**aldA – Putative aldehyde dehydrogenase AldA, Staphylococcus aureus**

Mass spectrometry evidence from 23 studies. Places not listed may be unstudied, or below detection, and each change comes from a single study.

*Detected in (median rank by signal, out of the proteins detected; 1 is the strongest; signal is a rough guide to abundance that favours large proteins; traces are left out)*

cultured cells [#200 of 1400 (19 studies, middle half 72 to 470)]

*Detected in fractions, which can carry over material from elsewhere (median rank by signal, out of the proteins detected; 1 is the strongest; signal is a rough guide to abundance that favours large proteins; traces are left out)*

cultured cells, cell surface [#100 of 660 (2 studies, 81 to 130)]

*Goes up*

S. aureus Newman cultured in TSB; crizotinib (0.5x MIC, 1 h) vs untreated: 1.8× (n=3)
S. aureus Newman cultured in TSB; crizotinib (0.5x MIC, 2 h) vs untreated: 2.2× (n=3)
ciprofloxacin-resistant Staphylococcus aureus (strain NCTC 8325 background); A549 cell infection environment vs TSB medium: 2.4× (n=3)
Staphylococcus aureus USA300 JE2 strains grown in Mueller-Hinton broth; monensin-resistant mutant 2 vs susceptible parent strain: 1.6× (n=2)
Staphylococcus aureus USA300 JE2 strains grown in Mueller-Hinton broth; monensin-resistant mutant 3 vs susceptible parent strain: 1.3× (n=2)
Staphylococcus aureus USA300 JE2 strains grown in Mueller-Hinton broth; monensin-resistant mutant 4 vs susceptible parent strain: 1.4× (n=2)
Staphylococcus aureus NCTC 8325 cultures in exponential growth phase; 3.13 µM I16 vs DMSO, exponential phase: 1.5× (n=3)
cells of Staphylococcus aureus USA300 LAC grown in TSB; 6 h vs 3 h of growth: 19× (n=4)
cells of Staphylococcus aureus USA300 LAC grown in TSB; 16 h vs 3 h of growth: 36× (n=4)
secreted proteins from Staphylococcus aureus USA300 LAC cultures grown in TSB; 6 h vs 3 h of growth: 1.8× (n=4)
secreted proteins from Staphylococcus aureus USA300 LAC cultures grown in TSB; 16 h vs 3 h of growth: 7.8× (n=4)
Staphylococcus aureus JE2 (MRSA) cultures grown on agar; growth on bovine serum vs growth on BHI: 2.3× (n=5)
Staphylococcus aureus JE2 (MRSA) cultures grown on agar; growth in milk vs growth on BHI: 2.6× (n=5)

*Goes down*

ciprofloxacin-resistant Staphylococcus aureus (strain NCTC 8325 background) vs ciprofloxacin-sensitive Staphylococcus aureus (strain NCTC 8325 background); ciprofloxacin-resistant vs ciprofloxacin-sensitive strain, both in TSB medium: 3.1× (n=3)
Staphylococcus aureus USA300 JE2 cultures in BHI broth; cefazolin (16 µg/mL) vs untreated: 1.8× (n=3)
Staphylococcus aureus NCTC 8325 bacteria adhered to 3D-printed Ti-6Al-4V ELI surfaces for 8 h; TiO2 nanotube surface vs plain 3D-printed titanium surface: 3.1× (n=3)

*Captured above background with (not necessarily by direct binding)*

streptavidin pull-downs of desthiobiotin-clicked proteins from Staphylococcus aureus NCTC 8325 cells; MpPPyneOX probe pull-down vs DMSO control pull-down: 4× (n=3)
streptavidin pull-downs of desthiobiotin-clicked proteins from Staphylococcus aureus NCTC 8325 cells; iBynePOX probe pull-down vs DMSO control pull-down: 4.7× (n=3)